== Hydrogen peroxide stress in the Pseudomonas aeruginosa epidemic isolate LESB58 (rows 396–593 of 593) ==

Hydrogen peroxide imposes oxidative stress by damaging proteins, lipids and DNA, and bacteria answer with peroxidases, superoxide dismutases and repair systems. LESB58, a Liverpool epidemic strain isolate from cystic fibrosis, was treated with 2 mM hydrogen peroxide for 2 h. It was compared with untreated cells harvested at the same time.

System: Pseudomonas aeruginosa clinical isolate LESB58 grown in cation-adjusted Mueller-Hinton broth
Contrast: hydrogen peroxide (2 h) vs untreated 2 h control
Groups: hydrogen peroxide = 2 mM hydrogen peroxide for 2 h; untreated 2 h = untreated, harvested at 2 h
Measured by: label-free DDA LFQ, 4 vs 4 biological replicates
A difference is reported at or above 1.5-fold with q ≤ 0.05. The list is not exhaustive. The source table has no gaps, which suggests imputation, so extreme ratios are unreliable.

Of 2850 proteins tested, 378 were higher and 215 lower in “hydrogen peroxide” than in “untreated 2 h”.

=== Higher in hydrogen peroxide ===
Gene,Protein,Fold change
PA3413,YebG family protein,2.1-fold
algR,Positive alginate biosynthesis regulatory protein,2.1-fold
PA5178,Potassium binding protein Kbp,2.1-fold
ibpA,Heat-shock protein IbpA,2.1-fold
PA1342,L-glutamate/L-aspartate-binding protein,2.1-fold
PA1789,UspA domain-containing protein,2.1-fold
kdsB,3-deoxy-manno-octulosonate cytidylyltransferase,2.1-fold
sdhE,FAD assembly factor SdhE,2.1-fold
pchB,Isochorismate pyruvate lyase,2.1-fold
pfpI,Protease PfpI,2-fold
PA2553,Probable acyl-CoA thiolase,2-fold
mmsB,3-hydroxyisobutyrate dehydrogenase,2-fold
rmlC,"dTDP-4-dehydrorhamnose 3,5-epimerase",2-fold
PA0586,SpoVR family protein,2-fold
PA5494,DUF2782 domain-containing protein,2-fold
PA3309,UspA domain-containing protein,2-fold
mexG,DoxX family protein,2-fold
arcA,Arginine deiminase,2-fold
PA3415,Dihydrolipoamide acetyltransferase component of pyruvate dehydrogenase complex,2-fold
PA3087,Calcineurin-like phosphoesterase domain-containing protein,2-fold
betA,Oxygen-dependent choline dehydrogenase,2-fold
pdxH,Pyridoxine/pyridoxamine 5'-phosphate oxidase,2-fold
PA1039,UPF0225 protein PA1039,2-fold
lptF,"Lipotoxon F, LptF",2-fold
PA2631,Probable acetyl transferase,2-fold
PA2588,Probable transcriptional regulator,2-fold
fptA,Fe(3+)-pyochelin receptor,1.9-fold
PA1558,KANL3/Tex30 alpha/beta hydrolase-like domain-containing protein,1.9-fold
PA1615,Probable lipase,1.9-fold
mcpA,Methyl-accepting chemotaxis protein McpA,1.9-fold
PA1140,Cupin type-2 domain-containing protein,1.9-fold
braC,"Leucine-, isoleucine-, valine-, threonine-, and alanine-binding protein",1.9-fold
PA4475,CN hydrolase domain-containing protein,1.9-fold
estA,Esterase EstA,1.9-fold
rpsU,Small ribosomal subunit protein bS21,1.9-fold
PA3273,Transcriptional regulator,1.9-fold
gcvH1,Glycine cleavage system H protein 1,1.9-fold
ddlA,D-alanine--D-alanine ligase A,1.9-fold
gcvT2,aminomethyltransferase,1.9-fold
PA3759,Probable aminotransferase,1.9-fold
PA1344,Probable short-chain dehydrogenase,1.9-fold
rpsN,Small ribosomal subunit protein uS14,1.9-fold
inh,Proteinase inhibitor,1.9-fold
PA0459,Probable ClpA/B protease ATP binding subunit,1.9-fold
PA3022,MOSC domain-containing protein,1.9-fold
bfrB,Bacterioferritin BfrB,1.9-fold
rsmG,Ribosomal RNA small subunit methyltransferase G,1.9-fold
PA3697,Flavohemoglobin expression-modulating QEGLA motif protein,1.9-fold
PA2116,Putative hydro-lyase PA2116,1.9-fold
PA3758,Probable N-acetylglucosamine-6-phosphate deacetylase,1.9-fold
ubiK,Ubiquinone biosynthesis accessory factor UbiK,1.9-fold
PA2169,DUF2383 domain-containing protein,1.9-fold
pilP,Type IV pilus inner membrane component PilP,1.8-fold
murU,N-acetylmuramate alpha-1-phosphate uridylyltransferase,1.8-fold
PA1624,Uncharacterized protein PA1624,1.8-fold
nrdJa,Vitamin B12-dependent ribonucleotide reductase,1.8-fold
ntrC,DNA-binding transcriptional regulator NtrC,1.8-fold
PA1746,Macro domain-containing protein,1.8-fold
PA0329,UPF0339 protein PA0329,1.8-fold
spuD,Putrescine-binding periplasmic protein SpuD,1.8-fold
PA3228,Probable ATP-binding/permease fusion ABC transporter,1.8-fold
PA0039,DUF1161 domain-containing protein,1.8-fold
cysP,Thiosulfate-binding protein,1.8-fold
PA2352,Probable glycerophosphoryl diester phosphodiesterase,1.8-fold
PA2813,Glutathione S-transferase GstB,1.8-fold
PA3123,RidA family protein,1.8-fold
mupP,N-acetylmuramic acid 6-phosphate phosphatase,1.8-fold
ambE,AMB antimetabolite synthetase AmbE,1.8-fold
PA4916,Nudix hydrolase domain-containing protein,1.8-fold
senC,SenC,1.8-fold
PA1830,SCP2 domain-containing protein,1.8-fold
PA1769,Putative phosphoenolpyruvate synthase regulatory protein,1.8-fold
PA3225,Probable transcriptional regulator,1.8-fold
PA0746,Cyclohexane-1-carbonyl-CoA dehydrogenase,1.8-fold
PA5305,DUF1318 domain-containing protein,1.8-fold
PA3908,Immunity protein 52 domain-containing protein,1.8-fold
roxS,histidine kinase,1.8-fold
PA3611,Secreted protein,1.8-fold
fliM,Flagellar motor switch protein FliM,1.8-fold
hutU,Urocanate hydratase,1.8-fold
cspA,Major cold shock protein CspA,1.8-fold
PA5062,Polyhydroxyalkanoic acid system protein,1.8-fold
PA5232,Multidrug resistance protein MdtA-like alpha-helical hairpin domain-containing protein,1.8-fold
PA2529,TldD/PmbA family protein,1.7-fold
PA5475,Acetyltransferase PA5475,1.7-fold
phzS,5-methylphenazine-1-carboxylate 1-monooxygenase,1.7-fold
liuB,"Methylcrotonyl-CoA carboxylase, beta-subunit",1.7-fold
UPI000188FAC8,,1.7-fold
UPI000188FF3E,,1.7-fold
PA1745,Lipoprotein,1.7-fold
mcpN,Methyl-accepting chemotaxis protein McpN,1.7-fold
PA3496,Leucyl-tRNA synthetase,1.7-fold
UPI00000BF323,,1.7-fold
PA4059,Methyltransferase,1.7-fold
PA1641,Lipoprotein,1.7-fold
ihfA,Integration host factor subunit alpha,1.7-fold
ackA,Acetate kinase,1.7-fold
ppgL,"Periplasmic gluconolactonase, PpgL",1.7-fold
PA2633,Uncharacterized protein,1.7-fold
PA1842,DUF469 domain-containing protein,1.7-fold
recA,Protein RecA,1.7-fold
PA2069,Probable carbamoyl transferase,1.7-fold
UPI000351023D,,1.7-fold
maiA,Maleylacetoacetate isomerase,1.7-fold
pslB,Alginate biosynthesis protein AlgA,1.7-fold
PA2815,Acyl-coenzyme A dehydrogenase,1.7-fold
PA1753,UspA domain-containing protein,1.7-fold
trpC,Indole-3-glycerol phosphate synthase,1.7-fold
qor,Quinone oxidoreductase,1.7-fold
PA3836,ABC transporter substrate-binding protein,1.7-fold
PA3455,Polyphosphate:AMP phosphotransferase,1.7-fold
PA0507,3-methylmercaptopropionyl-CoA dehydrogenase,1.7-fold
pirA,Ferric enterobactin receptor PirA,1.7-fold
PA0745,Probable enoyl-CoA hydratase/isomerase,1.7-fold
tal,Transaldolase,1.7-fold
hflC,Protein HflC,1.7-fold
PA4017,Oxidoreductase,1.6-fold
yfiB,Outer-membrane lipoprotein YfiB,1.6-fold
hmgA,"Homogentisate 1,2-dioxygenase",1.6-fold
spuE,Spermidine-binding periplasmic protein SpuE,1.6-fold
aceE,Pyruvate dehydrogenase E1 component,1.6-fold
hchA,Protein/nucleic acid deglycase HchA,1.6-fold
lasI,Acyl-homoserine-lactone synthase,1.6-fold
cafA,Ribonuclease G,1.6-fold
nuoL,NADH-quinone oxidoreductase subunit L,1.6-fold
PA5138,Solute-binding protein family 3/N-terminal domain-containing protein,1.6-fold
pntAA,NAD(P) transhydrogenase subunit alpha part 1,1.6-fold
PA3070,MoxR family ATPase,1.6-fold
PA1041,Probable outer membrane protein,1.6-fold
mucB,Sigma factor AlgU regulatory protein MucB,1.6-fold
PA0653,OsmC family protein,1.6-fold
PA4015,MaoC-like domain-containing protein,1.6-fold
lolA,Outer-membrane lipoprotein carrier protein,1.6-fold
PA5226,TIGR02449 family protein,1.6-fold
UPI000188FF42,,1.6-fold
PA2345,FAD/NAD(P)-binding domain-containing protein,1.6-fold
PA5330,DUF4124 domain-containing protein,1.6-fold
clpS,ATP-dependent Clp protease adapter protein ClpS,1.6-fold
PA2321,Gluconokinase,1.6-fold
dhcA,3-oxoadipate CoA-transferase,1.6-fold
PA0469,PPM-type phosphatase domain-containing protein,1.6-fold
PA2826,Glutathione peroxidase,1.6-fold
oprG,Outer membrane protein OprG,1.6-fold
glnK,Nitrogen regulatory protein P-II 2,1.6-fold
PA3202,YCII-related domain-containing protein,1.6-fold
PA5521,Probable short-chain dehydrogenase,1.6-fold
PA5210,Probable secretion pathway ATPase,1.6-fold
PA0856,DUF2059 domain-containing protein,1.6-fold
PA2854,"L,D-TPase catalytic domain-containing protein",1.6-fold
PA3819,Glycine zipper 2TM domain-containing protein,1.6-fold
PA4474,Metalloprotease TldD,1.6-fold
PA4785,Probable acyl-CoA thiolase,1.6-fold
trxA,Thioredoxin,1.6-fold
PA3690,P-type Zn(2+) transporter,1.6-fold
PA2805,Chromosome partitioning protein ParA,1.6-fold
liuA,"Isovaleryl-CoA dehydrogenase, mitochondrial",1.6-fold
PA3712,Tellurite resistance TerB family protein,1.6-fold
PA0314,L-cysteine transporter of ABC system FliY,1.5-fold
PA5108,Outer membrane protein assembly factor BamE domain-containing protein,1.5-fold
rluD,Ribosomal large subunit pseudouridine synthase D,1.5-fold
bioB,Biotin synthase,1.5-fold
PA4352,UspA domain-containing protein,1.5-fold
PA2552,3-sulfinopropanoyl-CoA desulfinase,1.5-fold
lpdV,Dihydrolipoyl dehydrogenase,1.5-fold
rmlA,Glucose-1-phosphate thymidylyltransferase,1.5-fold
roxR,RoxR,1.5-fold
surA,Chaperone SurA,1.5-fold
PA0664,Polymer-forming cytoskeletal protein,1.5-fold
gcvT,Aminomethyltransferase,1.5-fold
PA4079,Probable dehydrogenase,1.5-fold
ansB,Glutaminase-asparaginase,1.5-fold
PA5148,Probable Fe(2+)-trafficking protein,1.5-fold
phhB,Pterin-4-alpha-carbinolamine dehydratase,1.5-fold
PA5313,Probable pyridoxal-dependent aminotransferase,1.5-fold
PA3214,ABC-type transport auxiliary lipoprotein component domain-containing protein,1.5-fold
fpr,Ferredoxin--NADP reductase,1.5-fold
PA1623,Glutathione S-transferase,1.5-fold
PA1171,Probable transglycolase,1.5-fold
PA1333,Lipoprotein,1.5-fold
ribF,Riboflavin biosynthesis protein,1.5-fold

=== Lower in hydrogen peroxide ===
Gene,Name,Fold change
mgtE,Magnesium transporter MgtE,1.6-fold
cobT,Nicotinate-nucleotide--dimethylbenzimidazole phosphoribosyltransferase,1.6-fold
zwf,Glucose-6-phosphate 1-dehydrogenase,1.6-fold
PA1591,DUF599 family protein,1.6-fold
PA1521,Guanine deaminase,1.6-fold
fgtA,"Flagellar glycosyl transferase, FgtA",1.5-fold
PA5445,Probable coenzyme A transferase,1.5-fold
fabG,3-oxoacyl-[acyl-carrier-protein] reductase FabG,1.5-fold
PA2980,UPF0434 protein PA2980,1.5-fold
fur,Ferric uptake regulation protein,1.5-fold
PA0065,5'-nucleotidase,1.5-fold
kynA,"Tryptophan 2,3-dioxygenase",1.5-fold
pgl,6-phosphogluconolactonase,1.5-fold
argR,HTH-type transcriptional regulator ArgR,1.5-fold
cobN,Aerobic cobaltochelatase subunit CobN,1.5-fold
ilvH,Acetolactate synthase small subunit,1.5-fold
zapA,Cell division protein ZapA,1.5-fold
waaP,Lipopolysaccharide core heptose(I) kinase WaaP,1.5-fold